pepD Cytosol non-specific dipeptidase, Escherichia coli

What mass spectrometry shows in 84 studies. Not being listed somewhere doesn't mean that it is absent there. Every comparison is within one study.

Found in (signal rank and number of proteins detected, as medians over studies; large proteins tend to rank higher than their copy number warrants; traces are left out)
  cultured cells (Escherichia coli with Eggerthella lenta)	no. 43 of 1300 (1 study)
  cultured cells (Escherichia coli with Piromyces finnis)	no. 76 of 1600 (1 study)
  adhered cells	no. 85 of 1000 (1 study)
  biofilm	no. 170 of 2100 (2 studies, 110 to 220)
  cultured cells (Escherichia coli with Escherichia virus T7)	no. 210 of 2700 (1 study)
  cultured cells	no. 170 of 1600 (72 studies, middle half 120 to 220)
  cultured cells (Escherichia coli with Escherichia phage hildybeyeler)	no. 310 of 2400 (1 study)
  SNU-C5 cells (Homo sapiens with Escherichia coli)	no. 3000 of 9100 (1 study)

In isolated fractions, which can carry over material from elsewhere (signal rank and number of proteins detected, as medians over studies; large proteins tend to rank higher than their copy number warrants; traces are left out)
  cultured cells, soluble high molecular weight fraction	no. 130 of 1800 (1 study)
  culture medium (Escherichia phage lambda with Escherichia coli)	no. 150 of 1500 (1 study)
  cultured cells, 20S particles	no. 140 of 1100 (1 study)
  cultured cells, OOPS interphase	no. 130 of 1100 (1 study)
  cultured cells, soluble fraction	no. 210 of 2100 (1 study)
  cultured cells, 30S ribosomal particles	no. 150 of 1000 (1 study)
  cultured cells, 50S ribosomal particles	no. 170 of 860 (1 study)
  cultured cells, 50S ribosomal subunits	no. 160 of 560 (1 study)
  cultured cells, inclusion bodies	no. 240 of 1100 (1 study)
  cultured cells, 40S particles	no. 240 of 1000 (1 study)
  cultured cells, insoluble fraction	no. 400 of 2000 (2 studies, 240 to 560)
  cultured cells, protein aggregates	no. 590 of 2400 (1 study)

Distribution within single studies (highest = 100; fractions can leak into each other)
  fractions of cultured cells: Tris-soluble fraction 100

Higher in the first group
  glucose plus casamino acids vs glucose only, wild type [Escherichia coli BW25113 cells grown in M9 minimal medium]: 1.5x (n=3)
  glucose plus casamino acids vs glucose only, strain LY177 [Escherichia coli cells grown in M9 minimal medium]: 1.7x (n=3)
  EPEC-0 infection (2 h) vs uninfected [human SNU-C5 colorectal cancer cells]: 4.6x (n=2)
  EPEC-1 infection (2 h) vs uninfected [human SNU-C5 colorectal cancer cells]: 21x (n=2)
  EPEC-2 infection (2 h) vs uninfected [human SNU-C5 colorectal cancer cells]: 19x (n=2)
  EPEC-1 TirAA infection (2 h) vs uninfected [human SNU-C5 colorectal cancer cells]: 26x (n=2)

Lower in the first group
  aerobic vs anaerobic growth, wild type [uropathogenic Escherichia coli CFT073 cells grown in MOPS glucose minimal medium]: 1.5x (n=3)
  90 min outgrowth vs stationary phase (0 min) [Escherichia coli K-12 cells growing in LB]: 2.8x (n=2)
  hfq deletion vs wild type [Escherichia coli K-12 MG1655 cells grown in Gutnick minimal medium and nitrogen-starved for 24 h]: 1.4x (n=3)
  nitroxoline-resistant mutant M10 vs wild type [Escherichia coli ATCC 25922 grown to early stationary phase in Mueller-Hinton broth]: 1.6x (n=4)

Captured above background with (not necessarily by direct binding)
  Resc4 pull-down vs column without bait [soluble lysate of Escherichia coli on Ni-NTA columns]: quantified only in Resc4 bait (n=2)

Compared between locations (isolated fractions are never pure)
  Tris/Triton X-100-soluble fraction vs Tris-soluble fraction [Escherichia coli K-12 MG1655 cells grown in LB to early stationary phase]: quantified only in Tris-soluble (n=3)
  outer membrane vesicles vs parent whole bacteria [Escherichia coli cultured cells]: 140x lower (n=3)